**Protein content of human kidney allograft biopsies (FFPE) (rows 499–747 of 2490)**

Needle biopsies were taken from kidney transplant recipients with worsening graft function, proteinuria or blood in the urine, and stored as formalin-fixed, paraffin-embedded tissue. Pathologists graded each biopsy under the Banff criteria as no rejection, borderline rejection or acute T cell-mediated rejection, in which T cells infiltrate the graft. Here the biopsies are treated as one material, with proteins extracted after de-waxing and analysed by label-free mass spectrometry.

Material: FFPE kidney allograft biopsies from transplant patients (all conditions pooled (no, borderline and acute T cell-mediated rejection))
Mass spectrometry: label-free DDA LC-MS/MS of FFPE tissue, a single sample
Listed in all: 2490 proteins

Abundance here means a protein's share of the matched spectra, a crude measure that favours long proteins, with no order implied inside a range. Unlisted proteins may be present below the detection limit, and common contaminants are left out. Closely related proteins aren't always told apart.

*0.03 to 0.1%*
Palmitoyl-protein thioesterase ABHD10, mitochondrial (ABHD10) [Q9NUJ1]
Short-chain specific acyl-CoA dehydrogenase, mitochondrial (ACADS) [P16219]
Peroxisomal acyl-coenzyme A oxidase 1 (ACOX1) [Q15067]
Acyl-coenzyme A synthetase ACSM3, mitochondrial (ACSM3) [Q53FZ2]
Alpha-centractin (ACTR1A) [P61163]
Alcohol dehydrogenase class-3 (ADH5) [P11766]
Aldo-keto reductase family 1 member B1 (AKR1B1) [P15121]
Aldo-keto reductase family 1 member B10 (AKR1B10) [O60218]
Delta-aminolevulinic acid dehydratase (ALAD) [P13716]
2-aminomuconic semialdehyde dehydrogenase (ALDH8A1) [Q9H2A2]
THO complex subunit 4 (ALYREF) [Q86V81]
Alpha-methylacyl-CoA racemase (AMACR) [Q9UHK6]
Annexin A3 (ANXA3) [P12429]
Amine oxidase [copper-containing] 3 (AOC3) [Q16853]
Acylamino-acid-releasing enzyme (APEH) [P13798]
Apolipoprotein D (APOD) [P05090]
Beta-2-glycoprotein 1 (APOH) [P02749]
ADP-ribosylation factor 4 (ARF4) [P18085]
Rho GDP-dissociation inhibitor 1 (ARHGDIA) [P52565]
ADP-ribosylation factor-like protein 8B (ARL8B) [Q9NVJ2]
Argininosuccinate lyase (ASL) [P04424]
Asporin (ASPN) [Q9BXN1]
ATP synthase F(1) complex subunit delta, mitochondrial (ATP5F1D) [P30049]
ATP synthase F(0) complex subunit g, mitochondrial (ATP5MG) [O75964]
ATP synthase peripheral stalk subunit b, mitochondrial (ATP5PB) [P24539]
ATP synthase peripheral stalk subunit d, mitochondrial (ATP5PD) [O75947]
V-type proton ATPase subunit D (ATP6V1D) [Q9Y5K8]
V-type proton ATPase subunit G 1 (ATP6V1G1) [O75348]
V-type proton ATPase subunit H (ATP6V1H) [Q9UI12]
Beta-2-microglobulin (B2M) [P61769]
S-methylmethionine--homocysteine S-methyltransferase BHMT2 (BHMT2) [Q9H2M3]
Serine hydrolase BPHL (BPHL) [Q86WA6]
Complement component 1 Q subcomponent-binding protein, mitochondrial (C1QBP) [Q07021]
Calbindin (CALB1) [P05937]
Adenylyl cyclase-associated protein 1 (CAP1) [Q01518]
F-actin-capping protein subunit alpha-2 (CAPZA2) [P47755]
F-actin-capping protein subunit beta (CAPZB) [P47756]
T-complex protein 1 subunit delta (CCT4) [P50991]
T-complex protein 1 subunit epsilon (CCT5) [P48643]
T-complex protein 1 subunit zeta (CCT6A) [P40227]
T-complex protein 1 subunit eta (CCT7) [Q99832]
Cadherin-16 (CDH16) [O75309]
Complement factor D (CFD) [P00746]
Choline dehydrogenase, mitochondrial (CHDH) [Q8NE62]
Calcineurin B homologous protein 1 (CHP1) [Q99653]
Cold-inducible RNA-binding protein (CIRBP) [Q14011]
UMP-CMP kinase (CMPK1) [P30085]
Collagen alpha-1(XII) chain (COL12A1) [Q99715]
Collagen alpha-1(XV) chain (COL15A1) [P39059]
Cystatin-C (CST3) [P01034]
Cathepsin G (CTSG) [P08311]
NADH-cytochrome b5 reductase 1 (CYB5R1) [Q9UHQ9]
Disabled homolog 2 (DAB2) [P98082]
Dolichyl-diphosphooligosaccharide--protein glycosyltransferase 48 kDa subunit (DDOST) [P39656]
ATP-dependent RNA helicase DDX1 (DDX1) [Q92499]
ATP-dependent RNA helicase DDX3X (DDX3X) [O00571]
Probable ATP-dependent RNA helicase DDX5 (DDX5) [P17844]
Peroxisomal 2,4-dienoyl-CoA reductase [(3E)-enoyl-CoA-producing] (DECR2) [Q9NUI1]
Dimethylglycine dehydrogenase, mitochondrial (DMGDH) [Q9UI17]
Dermatopontin (DPT) [Q07507]
Enoyl-CoA hydratase domain-containing protein 2, mitochondrial (ECHDC2) [Q86YB7]
Enoyl-CoA hydratase domain-containing protein 3, mitochondrial (ECHDC3) [Q96DC8]
Enoyl-CoA delta isomerase 2 (ECI2) [O75521]
Elongation factor 1-delta (EEF1D) [P29692]
Eukaryotic initiation factor 4A-III (EIF4A3) [P38919]
Eukaryotic translation initiation factor 4H (EIF4H) [Q15056]
Bifunctional epoxide hydrolase 2 (EPHX2) [P34913]
Endoplasmic reticulum resident protein 29 (ERP29) [P30040]
Endoplasmic reticulum resident protein 44 (ERP44) [Q9BS26]
S-formylglutathione hydrolase (ESD) [P10768]
Coagulation factor IX (F9) [P00740]
Oxaloacetate tautomerase FAHD1, mitochondrial (FAHD1) [Q6P587]
Protein FAM151A (FAM151A) [Q8WW52]
Fibrillin-1 (FBN1) [P35555]
Peptidyl-prolyl cis-trans isomerase FKBP3 (FKBP3) [Q00688]
Flavin-containing monooxygenase 1 (FMO1) [Q01740]
Far upstream element-binding protein 1 (FUBP1) [Q96AE4]
RNA-binding protein FUS (FUS) [P35637]
Galactokinase (GALK1) [P51570]
Galactose mutarotase (GALM) [Q96C23]
Guanine deaminase (GDA) [Q9Y2T3]
Glycerol kinase (GK) [P32189]
Glyoxalase domain-containing protein 4 (GLOD4) [Q9HC38]
N-acetylglucosamine-6-sulfatase (GNS) [P15586]
Glutathione peroxidase 1 (GPX1) [P07203]
Glutathione reductase, mitochondrial (GSR) [P00390]
Glutathione synthetase (GSS) [P48637]
Glutathione S-transferase omega-1 (GSTO1) [P78417]
Histone H2A.Z (H2AZ1) [P0C0S5]
Haloacid dehalogenase-like hydrolase domain-containing protein 3 (HDHD3) [Q9BSH5]
Beta-hexosaminidase subunit beta (HEXB) [P07686]
Adenosine 5'-monophosphoramidase HINT1 (HINT1) [P49773]
HLA class II histocompatibility antigen, DR alpha chain (HLA-DRA) [P01903]
High mobility group protein HMG-I/HMG-Y (HMGA1) [P17096]
High mobility group protein B1 (HMGB1) [P09429]
Heme oxygenase 1 (HMOX1) [P09601]
Heterogeneous nuclear ribonucleoprotein D-like (HNRNPDL) [O14979]
Heterogeneous nuclear ribonucleoprotein H3 (HNRNPH3) [P31942]
Heterogeneous nuclear ribonucleoprotein U-like protein 2 (HNRNPUL2) [Q1KMD3]
4-hydroxy-2-oxoglutarate aldolase, mitochondrial (HOGA1) [Q86XE5]
Heterochromatin protein 1-binding protein 3 (HP1BP3) [Q5SSJ5]
4-hydroxyphenylpyruvate dioxygenase (HPD) [P32754]
11-beta-hydroxysteroid dehydrogenase type 2 (HSD11B2) [P80365]
Heat shock 70 kDa protein 12A (HSPA12A) [O43301]
Heat shock protein beta-6 (HSPB6) [O14558]
Hypoxia up-regulated protein 1 (HYOU1) [Q9Y4L1]
Immunoglobulin heavy constant gamma 3 (IGHG3) [P01860]
Immunoglobulin heavy constant mu (IGHM) [P01871]
Ras GTPase-activating-like protein IQGAP1 (IQGAP1) [P46940]
Isochorismatase domain-containing protein 2 (ISOC2) [Q96AB3]
Inter-alpha-trypsin inhibitor heavy chain H1 (ITIH1) [P19827]
Isovaleryl-CoA dehydrogenase, mitochondrial (IVD) [P26440]
Alpha-ketoglutarate dehydrogenase component 4 (KGD4) [P82909]
Far upstream element-binding protein 2 (KHSRP) [Q92945]
Endoribonuclease LACTB2 (LACTB2) [Q53H82]
Laminin subunit beta-2 (LAMB2) [P55268]
Laminin subunit gamma-1 (LAMC1) [P11047]
Lysosome-associated membrane glycoprotein 1 (LAMP1) [P11279]
LIM and SH3 domain protein 1 (LASP1) [Q14847]
Galectin-3-binding protein (LGALS3BP) [Q08380]
Lamin-B2 (LMNB2) [Q03252]
Leukotriene A-4 hydrolase (LTA4H) [P09960]
Amine oxidase [flavin-containing] A (MAOA) [P21397]
Mitogen-activated protein kinase 1 (MAPK1) [P28482]
S-adenosylmethionine synthase isoform type-2 (MAT2A) [P31153]
Matrin-3 (MATR3) [P43243]
Mitochondrial amidoxime reducing component 2 (MTARC2) [Q969Z3]
Myosin-7 (MYH7) [P12883]
Alpha-N-acetylglucosaminidase (NAGLU) [P54802]
Nicotinate phosphoribosyltransferase (NAPRT) [Q6XQN6]
Asparagine--tRNA ligase, cytoplasmic (NARS1) [O43776]
N-acetyltransferase 8 (NAT8) [Q9UHE5]
Protein NDRG1 (NDRG1) [Q92597]
NADH dehydrogenase [ubiquinone] 1 alpha subcomplex subunit 12 (NDUFA12) [Q9UI09]
NADH dehydrogenase [ubiquinone] 1 alpha subcomplex subunit 13 (NDUFA13) [Q9P0J0]
Cytochrome c oxidase subunit NDUFA4 (NDUFA4) [O00483]
NADH dehydrogenase [ubiquinone] 1 alpha subcomplex subunit 5 (NDUFA5) [Q16718]
NADH dehydrogenase [ubiquinone] 1 alpha subcomplex subunit 6 (NDUFA6) [P56556]
NADH dehydrogenase [ubiquinone] iron-sulfur protein 2, mitochondrial (NDUFS2) [O75306]
NADH dehydrogenase [ubiquinone] flavoprotein 2, mitochondrial (NDUFV2) [P19404]
Nestin (NES) [P48681]
Nidogen-2 (NID2) [Q14112]
Protein NipSnap homolog 1 (NIPSNAP1) [Q9BPW8]
NPC intracellular cholesterol transporter 2 (NPC2) [P61916]
Puromycin-sensitive aminopeptidase (NPEPPS) [P55786]
Cleavage and polyadenylation specificity factor subunit 5 (NUDT21) [O43809]
Ornithine aminotransferase, mitochondrial (OAT) [P04181]
OCIA domain-containing protein 2 (OCIAD2) [Q56VL3]
2-oxoglutarate dehydrogenase-like, mitochondrial (OGDHL) [Q9ULD0]
Alpha-1-acid glycoprotein 1 (ORM1) [P02763]
Proliferation-associated protein 2G4 (PA2G4) [Q9UQ80]
Polyadenylate-binding protein 1 (PABPC1) [P11940]
Phenylalanine-4-hydroxylase (PAH) [P00439]
Pterin-4-alpha-carbinolamine dehydratase (PCBD1) [P61457]
Poly(rC)-binding protein 2 (PCBP2) [Q15366]
Protein disulfide-isomerase A4 (PDIA4) [P13667]
Pyridoxal kinase (PDXK) [O00764]
PDZK1-interacting protein 1 (PDZK1IP1) [Q13113]
6-phosphogluconate dehydrogenase, decarboxylating (PGD) [P52209]
Membrane-associated progesterone receptor component 1 (PGRMC1) [O00264]
D-3-phosphoglycerate dehydrogenase (PHGDH) [O43175]
Polymeric immunoglobulin receptor (PIGR) [P01833]
Peroxisomal sarcosine oxidase (PIPOX) [Q9P0Z9]
Plastin-3 (PLS3) [P13797]
Pyridoxine-5'-phosphate oxidase (PNPO) [Q9NVS9]
NADPH--cytochrome P450 reductase (POR) [P16435]
Periostin (POSTN) [Q15063]
Protein phosphatase 1 regulatory subunit 7 (PPP1R7) [Q15435]
Serine/threonine-protein phosphatase 2A 65 kDa regulatory subunit A alpha isoform (PPP2R1A) [P30153]
Peroxiredoxin-4 (PRDX4) [Q13162]
Phosphoserine aminotransferase (PSAT1) [Q9Y617]
Proteasome subunit alpha type-2 (PSMA2) [P25787]
Proteasome subunit alpha type-4 (PSMA4) [P25789]
Proteasome subunit alpha type-6 (PSMA6) [P60900]
Proteasome subunit beta type-2 (PSMB2) [P49721]
Proteasome subunit beta type-3 (PSMB3) [P49720]
Proteasome subunit beta type-4 (PSMB4) [P28070]
Proteasome subunit beta type-5 (PSMB5) [P28074]
Proteasome subunit beta type-6 (PSMB6) [P28072]
N-acetyltaurine hydrolase (PTER) [Q96BW5]
Transcriptional activator protein Pur-alpha (PURA) [Q00577]
Glycogen phosphorylase, brain form (PYGB) [P11216]
Dihydropteridine reductase (QDPR) [P09417]
Nicotinate-nucleotide pyrophosphorylase [carboxylating] (QPRT) [Q15274]
Ras-related protein Rab-5B (RAB5B) [P61020]
Ras-related protein Rab-6A (RAB6A) [P20340]
RNA-binding protein Raly (RALY) [Q9UKM9]
RNA-binding protein 14 (RBM14) [Q96PK6]
Retinol-binding protein 5 (RBP5) [P82980]
Aminopeptidase B (RNPEP) [Q9H4A4]
Large ribosomal subunit protein uL5 (RPL11) [P62913]
Large ribosomal subunit protein eL20 (RPL18A) [Q02543]
Large ribosomal subunit protein uL15 (RPL27A) [P46776]
Large ribosomal subunit protein eL30 (RPL30) [P62888]
Large ribosomal subunit protein eL34 (RPL34) [P49207]
Large ribosomal subunit protein uL29 (RPL35) [P42766]
Large ribosomal subunit protein uL6 (RPL9) [P32969]
Large ribosomal subunit protein P2 (RPLP2) [P05387]
Dolichyl-diphosphooligosaccharide--protein glycosyltransferase subunit 1 (RPN1) [P04843]
Small ribosomal subunit protein eS17 (RPS17) [P08708]
Small ribosomal subunit protein eS21 (RPS21) [P63220]
Small ribosomal subunit protein eS24 (RPS24) [P62847]
Small ribosomal subunit protein eS25 (RPS25) [P62851]
Small ribosomal subunit protein eS26 (RPS26) [P62854]
Ribosomal protein eS27-like (RPS27L) [Q71UM5]
Small ribosomal subunit protein eS28 (RPS28) [P62857]
Ras-related protein R-Ras (RRAS) [P10301]
RNA-splicing ligase RtcB homolog (RTCB) [Q9Y3I0]
Reticulon-4 (RTN4) [Q9NQC3]
Protein S100-A8 (S100A8) [P05109]
Sorting and assembly machinery component 50 homolog (SAMM50) [Q9Y512]
Sterol carrier protein 2 (SCP2) [P22307]
Succinate dehydrogenase [ubiquinone] iron-sulfur subunit, mitochondrial (SDHB) [P21912]
Vesicle-trafficking protein SEC22b (SEC22B) [O75396]
Septin-9 (SEPTIN9) [Q9UHD8]
SERPINE1 mRNA-binding protein 1 (SERBP1) [Q8NC51]
Leukocyte elastase inhibitor (SERPINB1) [P30740]
Antithrombin-III (SERPINC1) [P01008]
Plasma protease C1 inhibitor (SERPING1) [P05155]
Protein SET (SET) [Q01105]
Sideroflexin-1 (SFXN1) [Q9H9B4]
Adapter SH3BGRL (SH3BGRL) [O75368]
Mitochondrial dicarboxylate carrier (SLC25A10) [Q9UBX3]
Mitochondrial 2-oxoglutarate/malate carrier protein (SLC25A11) [Q02978]
ADP/ATP translocase 3 (SLC25A6) [P12236]
SRA stem-loop-interacting RNA-binding protein, mitochondrial (SLIRP) [Q9GZT3]
Small nuclear ribonucleoprotein Sm D2 (SNRPD2) [P62316]
Sorting nexin-2 (SNX2) [O60749]
Spectrin beta chain, non-erythrocytic 1 (SPTBN1) [Q01082]
Sulfide:quinone oxidoreductase, mitochondrial (SQOR) [Q9Y6N5]
Sorcin (SRI) [P30626]
Signal transducer and activator of transcription 1-alpha/beta (STAT1) [P42224]
Syntaxin-7 (STX7) [O15400]
Heterogeneous nuclear ribonucleoprotein Q (SYNCRIP) [O60506]
T-complex protein 1 subunit alpha (TCP1) [P17987]
Thrombospondin-1 (THBS1) [P07996]
Thy-1 membrane glycoprotein (THY1) [P04216]
Tumor protein D54 (TPD52L2) [O43399]
Transformer-2 protein homolog beta (TRA2B) [P62995]
Heat shock protein 75 kDa, mitochondrial (TRAP1) [Q12931]
Translin (TSN) [Q15631]
Tetratricopeptide repeat protein 38 (TTC38) [Q5R3I4]
Ubiquitin-conjugating enzyme E2 L3 (UBE2L3) [P68036]
Ubiquitin-conjugating enzyme E2 variant 1 (UBE2V1) [Q13404]
Synaptic vesicle membrane protein VAT-1 homolog (VAT1) [Q99536]
Versican core protein (VCAN) [P13611]
von Willebrand factor A domain-containing protein 1 (VWA1) [Q6PCB0]
Y-box-binding protein 1 (YBX1) [P67809]
14-3-3 protein theta (YWHAQ) [P27348]